Charged multivesicular body protein 7 (CHMP7) in Homo sapiens (entries 1 to 250 of 500)

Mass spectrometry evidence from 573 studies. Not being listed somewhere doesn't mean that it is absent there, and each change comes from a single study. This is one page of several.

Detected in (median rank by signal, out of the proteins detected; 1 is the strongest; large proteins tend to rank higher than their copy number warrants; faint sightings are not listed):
- KURAMOCHI cells	#720 of 5100 (1 study)
- blastocyst	#940 of 5800 (1 study)
- soleus muscle	#940 of 5800 (1 study)
- Hs 766T cells	#760 of 2700 (1 study)
- germinal vesicle oocytes	#1100 of 6000 (1 study)
- NIH:OVCAR-3 cells	#1100 of 4900 (1 study)
- naive T cells	#1300 of 5400 (1 study)
- CaOV3 cells	#1200 of 5000 (1 study)
- HEK293 Flp-In cells	#1600 of 8400 (1 study)
- cultured adipocytes	#1300 of 6000 (1 study)
- renal proximal tubular epithelial cells	#1500 of 7500 (1 study)
- renal proximal tubular epithelial cells (Homo sapiens with BK polyomavirus)	#1500 of 7500 (1 study)
- Flp-In T-REx 293 cells	#1600 of 8300 (1 study)
- iPSC-derived neural stem cells (Homo sapiens with Zika virus)	#740 of 1500 (1 study)
- iPSC-derived neural stem cells	#770 of 1500 (1 study)
- RC-K8 cells	#1800 of 7800 (1 study)
- iPSC-derived neural stem cells (Homo sapiens with Dengue virus)	#780 of 1500 (1 study)
- 2-cell embryo	#1600 of 6100 (1 study)
- Hs 578T cells	#1500 of 5500 (1 study)
- MAST109 cells	#2000 of 8700 (1 study)
- conventional CD4+ T cells	#1100 of 3000 (1 study)
- KCNR cells	#2000 of 8700 (1 study)
- SK-OV-3 cells	#1500 of 4900 (1 study)
- SW1990 cells	#1900 of 7000 (1 study)
- chronic lymphocytic leukemia cells	#1400 of 3800 (3 studies, 1300 to 2100)
- giant cell tumor of bone cells	#1900 of 7000 (1 study)
- AML cells	#1800 of 6200 (2 studies, 1100 to 2500)
- MDA-MB-415 cells	#1500 of 4000 (1 study)
- IGROV1 cells	#1700 of 5200 (1 study)
- peripheral blood mononuclear cells	#1900 of 6100 (4 studies, 990 to 2600)
- 1321N1 cells	#2500 of 11000 (1 study)
- CD3+ T cells	#1300 of 3100 (1 study)
- LM2 cells	#2100 of 7400 (1 study)
- JJN-3 cells	#2200 of 8400 (1 study)
- Ewing sarcoma xenograft tumors (Homo sapiens with Mus musculus)	#1800 of 5600 (1 study)
- OVSAHO cells	#1700 of 5000 (1 study)
- memory T cells	#1800 of 5500 (1 study)
- Mast97 cells	#2300 of 8700 (1 study)
- urothelial cells	#2100 of 7500 (1 study)
- regulatory T cells	#1400 of 3100 (1 study)
- ovarian clear cell carcinoma cells	#2000 of 6100 (1 study)
- urothelial cells (Homo sapiens with BK polyomavirus)	#2200 of 7500 (1 study)
- MEL202 R625G-DEG cells	#2300 of 7900 (1 study)
- bone marrow mesenchymal stem cells	#2200 of 7100 (1 study)
- intestinal epithelial cell monolayers	#1900 of 5500 (1 study)
- HT-1080 cells	#2400 of 8200 (3 studies, 2000 to 2400)
- RD cells	#2300 of 7700 (2 studies, 2000 to 2600)
- osteosarcoma cells	#2200 of 7100 (1 study)
- Huh7 cells (Homo sapiens with MERS coronavirus)	#2200 of 6900 (1 study)
- NALM-6 cells	#2400 of 8100 (1 study)
- SNU-C5 cells (Homo sapiens with Escherichia coli)	#2600 of 9100 (1 study)
- NB1 cells	#2500 of 8300 (2 studies, 2200 to 2700)
- CD4+CCR6+ T cells	#1900 of 5000 (1 study)
- U-87 MG cells	#2400 of 7900 (2 studies, 2400 to 2500)
- DLD-1 cells	#2400 of 7800 (4 studies, 420 to 4000)
- embryonic stem cells	#2600 of 9000 (3 studies, 2200 to 4700)
- A549 cells (Homo sapiens with Simian adenovirus Y25 with Severe acute respiratory syndrome coronavirus 2)	#2200 of 6400 (1 study)
- Flp-In 293 cells	#2400 of 7700 (1 study)
- MCF7 and T47D cells	#2400 of 7400 (1 study)
- RPE1 cells	#1900 of 4600 (3 studies, 1600 to 3500)
- T-ALL cells	#2400 of 7500 (1 study)
- WM239A cells	#2400 of 7200 (1 study)
- Ramos cells	#2200 of 5500 (4 studies, 1900 to 2200)
- SNU-C5 cells	#2600 of 8000 (1 study)
- COR-L24 cells	#2700 of 8500 (1 study)
- CA1 region of hippocampus	#2200 of 5300 (1 study)
- DU145 cells	#2300 of 6200 (2 studies, 2200 to 2400)
- MOLM-13 cells	#2600 of 7600 (2 studies, 2400 to 2800)
- EOL-1 cells	#2300 of 5900 (1 study)
- SK-MEL-2 cells	#2400 of 6600 (1 study)
- 22Rv1 cells	#2500 of 6700 (3 studies, 1600 to 4100)
- H1299 cells	#2600 of 7300 (3 studies, 2500 to 4100)
- iPSC-derived dopaminergic neurons	#2800 of 8800 (1 study)
- iPSC-derived neuronal cells	#2700 of 7600 (1 study)
- MV4-11 cells	#2500 of 6700 (5 studies, 2000 to 2600)
- LNCaP AI cells	#2500 of 6700 (1 study)
- HSMM-C3 cells	#2000 of 4100 (1 study)
- OCI-Ly1 cells	#2700 of 7900 (1 study)
- KM12SM cells	#2500 of 6700 (1 study)
- hTERT RPE-1 cells	#2600 of 7100 (3 studies, 2200 to 3400)
- BT-549 cells	#2600 of 7000 (3 studies, 2400 to 2700)
- cancer-associated fibroblasts	#2600 of 6700 (2 studies, 1700 to 3400)
- T cells	#2200 of 5100 (3 studies, 2100 to 3000)
- OCI-AML2 cells	#2300 of 5200 (2 studies, 2100 to 2500)
- SH-SY5Y cells	#2700 of 7500 (12 studies, middle half 2400 to 2900)
- HEL cells	#2400 of 5500 (1 study)
- osteoblasts	#2700 of 7100 (1 study)
- lymphoma cell lines	#3100 of 9100 (1 study)
- telencephalic organoids	#2500 of 5900 (1 study)
- ME-1 cells	#2400 of 5800 (1 study)
- HCCLM3 cells	#2500 of 5800 (1 study)
- THP-1 cells (Homo sapiens with Semliki Forest virus)	#2300 of 4900 (1 study)
- GP2d cells	#2500 of 6200 (1 study)
- EGI-1 cells	#2500 of 5800 (1 study)
- Jurkat cells	#2600 of 6500 (13 studies, middle half 2500 to 2900)
- NBL-S cells	#2000 of 3900 (1 study)
- OCI-AML5 cells	#2500 of 5900 (1 study)
- granulosa cells	#2500 of 5700 (1 study)
- NCI-H660 cells	#3200 of 9500 (1 study)
- exocrine pancreas	#2700 of 6700 (1 study)
- MM6 cells	#2600 of 5900 (1 study)
- double-positive cells	#2500 of 5800 (1 study)
- adrenal gland	#2800 of 6900 (2 studies, 2700 to 2900)
- UT-7 cells	#2600 of 5900 (1 study)
- EA.hy926 cells	#3000 of 7900 (2 studies, 2400 to 3600)
- PL-21 cells	#2500 of 5700 (1 study)
- OPM-2 cells	#3000 of 8100 (1 study)
- mesenchymal stem cells	#2800 of 6900 (2 studies, 2400 to 3200)
- neurons	#2600 of 5800 (1 study)
- MM.1S cells	#2600 of 5900 (7 studies, 2100 to 3700)
- fibroblasts (Homo sapiens with Murine respirovirus)	#2900 of 7300 (1 study)
- LX-2 cells	#2900 of 7300 (2 studies, 2500 to 3300)
- stem cell-derived cerebral organoids	#2500 of 5600 (1 study)
- K562 cells	#2800 of 6900 (17 studies, middle half 2500 to 3700)
- A549 cells (Homo sapiens with Influenza A virus)	#3200 of 8600 (3 studies, 1900 to 4900)
- cancer cell lines	#2800 of 6900 (2 studies, 1900 to 3700)
- HEK293A cells	#2300 of 4400 (1 study)
- pancreatic islets	#2900 of 6900 (1 study)
- NT2-D1 cells	#2400 of 4800 (1 study)
- RS4;11 cells	#2600 of 5800 (1 study)
- glioma stem cells	#3200 of 8500 (2 studies, 2900 to 3500)
- SK-MEL-147 cells	#3100 of 8000 (1 study)
- skin fibroblasts	#2600 of 5700 (3 studies, 2200 to 3100)
- A549-hACE2 cells (Homo sapiens with Severe acute respiratory syndrome coronavirus 2)	#2800 of 6700 (1 study)
- KM12C cells	#2800 of 6800 (1 study)
- glioblastoma stem cells	#2000 of 3400 (1 study)
- MEG-01 cells	#3000 of 7300 (2 studies, 2600 to 3300)
- JHOC-5 cells	#2900 of 6900 (2 studies, 1000 to 4700)
- placenta barrier model	#2900 of 7000 (1 study)
- 1BR3-hTERT cells	#3000 of 7400 (1 study)
- SK-BR-3 cells	#2600 of 5700 (2 studies, 1400 to 3900)
- U937 cells	#2700 of 6100 (4 studies, 2600 to 3700)
- pancreatic stellate cells	#2300 of 4200 (1 study)
- Mono-Mac-6 cells	#2700 of 6000 (1 study)
- SK-N-BE(2) cells	#2800 of 6600 (2 studies)
- perirhinal cortex	#2500 of 4900 (1 study)
- A549-hACE2 cells	#2900 of 6700 (1 study)
- HL-60 cells	#2700 of 5800 (2 studies, 2600 to 2800)
- SW620 cells	#2900 of 6800 (3 studies, 2800 to 3700)
- HCT-15 cells	#2700 of 5900 (2 studies, 2400 to 3000)
- induced pluripotent stem cells	#3100 of 7800 (12 studies, middle half 2800 to 3500)
- LNCaP cells	#2800 of 6300 (4 studies, 2500 to 4300)
- cholangiocytes	#3100 of 7500 (1 study)
- glioblastoma cells	#3300 of 8700 (2 studies, 2900 to 3800)
- GSC456 glioblastoma stem cells	#3000 of 7000 (1 study)
- THP-1 macrophages	#2500 of 4900 (5 studies, 1100 to 3100)
- 92-1 cells	#2000 of 2900 (1 study)
- BE(2)-C cells	#3100 of 7400 (1 study)
- entorhinal cortex	#2500 of 4800 (1 study)
- pleura	#2700 of 5500 (1 study)
- A549 cells	#3000 of 6900 (21 studies, middle half 2800 to 3500)
- iPSC-derived neurons	#3000 of 6900 (5 studies, 2400 to 3400)
- HFFF2 cells (Homo sapiens with Human betaherpesvirus 5)	#3000 of 6800 (1 study)
- HCT116 cells	#3000 of 6700 (17 studies, middle half 2600 to 3700)
- T24 cells	#3200 of 7700 (2 studies, 3200 to 3300)
- colon cancer cells	#2900 of 6100 (1 study)
- embryoid bodies	#3100 of 7200 (1 study)
- GAMG cells	#3100 of 7000 (2 studies, 2900 to 3300)
- induced regulatory T cells	#2200 of 3500 (1 study)
- HFFF-TERT fibroblasts (Homo sapiens with Vaccinia virus)	#3100 of 6900 (2 studies, 2800 to 3400)
- brain	#2800 of 5500 (2 studies, 1800 to 3700)
- pancreatic neuroendocrine neoplasm	#3100 of 7000 (1 study)
- activated CD4+ T cells	#2200 of 3400 (1 study)
- SIG-M5 cells	#2900 of 5800 (1 study)
- melanoma	#3200 of 7400 (2 studies, 3100 to 3300)
- Kasumi-1 cells	#2500 of 4500 (3 studies, 2400 to 3100)
- prefrontal cortex	#3500 of 8500 (1 study)
- foreskin fibroblasts	#3200 of 7200 (1 study)
- MDA-MB-231 cells	#3000 of 6400 (15 studies, middle half 2400 to 3200)
- THP-1 cells	#2900 of 6100 (8 studies, middle half 2600 to 3400)
- HK-2 cells (Homo sapiens with Severe acute respiratory syndrome coronavirus 2)	#2500 of 4300 (1 study)
- jejunal enteroids	#3100 of 6700 (1 study)
- H441 cells	#3300 of 7700 (2 studies, 3000 to 3700)
- diffuse intrinsic pontine glioma cells	#2200 of 3300 (1 study)
- HFFF-TERT fibroblasts	#3100 of 6900 (2 studies, 2800 to 3500)
- SET-2 cells	#2900 of 5900 (1 study)
- MDA-MB-468 cells	#3100 of 6700 (3 studies, 2500 to 4000)
- thymus	#2100 of 3100 (1 study)
- iPSC-derived cortical neurons	#2800 of 5500 (2 studies, 2300 to 3300)
- iPSC-derived neural cells	#3500 of 8300 (1 study)
- RKO cells	#3200 of 7000 (5 studies, 1800 to 3700)
- SW480 cells	#3300 of 7400 (6 studies, 1900 to 4100)
- dermal microvascular endothelial cells	#3100 of 6700 (2 studies, 2500 to 3700)
- NCI-H1975 cells	#3400 of 7900 (1 study)
- hippocampus	#2600 of 4700 (2 studies, 2400 to 2800)
- PC-3 cells	#3300 of 7500 (5 studies, 2600 to 3600)
- NLF cells	#2300 of 3600 (1 study)
- AC16 cells	#3100 of 6500 (2 studies, 2800 to 3400)
- KBM-7 cells	#3300 of 7500 (1 study)
- temporal cortex	#2700 of 4800 (2 studies, 2100 to 3200)
- SK-N-BE(2) cells (Homo sapiens with Human alphaherpesvirus 3)	#2900 of 5600 (1 study)
- MFM223 and MDA-MB-231 cells	#3200 of 6900 (1 study)
- AC16 cells (Homo sapiens with Severe acute respiratory syndrome coronavirus 2)	#2500 of 4400 (1 study)
- pancreatic duct-like organoids	#2700 of 5000 (2 studies, 2400 to 3000)
- jejunal enterocytes	#3000 of 6200 (1 study)
- LS180 cells	#4000 of 11000 (1 study)
- A549 cells (Homo sapiens with Human adenovirus C serotype 5)	#2900 of 5600 (1 study)
- HUVEC	#3400 of 7500 (4 studies, 2400 to 4900)
- HaCaT cells (Homo sapiens with Human alphaherpesvirus 1)	#3100 of 6600 (1 study)
- NCI-H929 cells	#3600 of 8500 (1 study)
- ML-2 cells	#3000 of 5800 (1 study)
- heart left ventricle	#3200 of 6800 (2 studies, 2600 to 3800)
- Calu-3 cells (Homo sapiens with Severe acute respiratory syndrome coronavirus 2)	#3400 of 7500 (2 studies)
- RPMI-8226 cells	#3100 of 6200 (2 studies, 3000 to 3200)
- HFFF-TERT fibroblasts (Homo sapiens with Human betaherpesvirus 5)	#3400 of 7800 (1 study)
- iPSC-derived podocytes	#2300 of 3400 (1 study)
- prostate cancer cells	#3800 of 9600 (1 study)
- iPSC-derived cardioids	#2600 of 4600 (1 study)
- MO3.13 cells	#2200 of 3100 (1 study)
- THP-1 macrophages (Homo sapiens with Vaccinia virus)	#3300 of 7200 (1 study)
- HEK293T cells	#3300 of 7100 (20 studies, middle half 3000 to 3700)
- leukemic stem/progenitor cells	#3500 of 7800 (1 study)
- cortical organoids	#2700 of 4900 (3 studies, 2000 to 3700)
- stem cell-derived islets	#2700 of 4700 (1 study)
- SK-N-SH cells (Homo sapiens with Severe acute respiratory syndrome coronavirus 2)	#2700 of 4600 (1 study)
- A673 cells	#3000 of 5900 (2 studies, 2900 to 3200)
- U2OS cells	#3400 of 7400 (9 studies, middle half 2600 to 3400)
- Ewing sarcoma cells	#3400 of 7300 (1 study)
- cultured breast cell line	#3300 of 6900 (1 study)
- LP-1 cells	#3600 of 8100 (1 study)
- OVCAR-8 cells	#3200 of 6600 (1 study)
- dentate gyrus	#2800 of 4900 (1 study)
- A549 cells (Homo sapiens with Severe acute respiratory syndrome coronavirus 2)	#3100 of 6000 (2 studies, 2500 to 3600)
- lung	#3700 of 8800 (1 study)
- Burkitt lymphoma tumor	#2800 of 4900 (1 study)
- luminal progenitor cells	#3100 of 5800 (1 study)
- HAP1 cells	#3400 of 7100 (9 studies, middle half 3300 to 4100)
- SKM-1 cells	#3100 of 6000 (1 study)
- jejunal mucosa	#3200 of 6400 (1 study)
- HaCaT cells	#3700 of 8400 (3 studies, 2800 to 4000)
- OCI-AML3 cells	#2700 of 4300 (3 studies, 2000 to 2800)
- coronary artery endothelial cells	#2800 of 4800 (2 studies, 2400 to 3200)
- iPSC-derived astrocytes	#3400 of 6900 (3 studies, 3000 to 4000)
- iPSC-derived cardiac cells	#3400 of 6800 (1 study)
- iPSC-derived macrophages	#3000 of 5300 (1 study)
- MOLT-4 cells	#3000 of 5600 (2 studies)
- KG-1a cells	#3100 of 6000 (1 study)
- colorectal tumor	#3700 of 8000 (2 studies, 2300 to 5000)
- MIA PaCa-2 cells	#3400 of 6800 (5 studies, 2700 to 3900)
- SKOV3-IP1 cells	#3200 of 6300 (1 study)
- SD-1 cells	#3100 of 5700 (1 study)
- MD55A3 cells	#3600 of 7700 (1 study)
- Huh7 cells	#3500 of 7400 (7 studies, 2000 to 4800)
- MRC-5 cells (Homo sapiens with Simian adenovirus Y25 with Severe acute respiratory syndrome coronavirus 2)	#3200 of 5900 (1 study)
- lentoid bodies	#3800 of 8700 (1 study)
- medulloblastoma	#3600 of 7700 (2 studies, 3500 to 3700)
- mobilized peripheral blood CD34+ cells	#3800 of 8300 (1 study)
- SUM159PT cells	#3100 of 5600 (5 studies, 2200 to 3200)
- SEM cells	#3700 of 8100 (1 study)
- cerebral cortex	#3100 of 5500 (2 studies)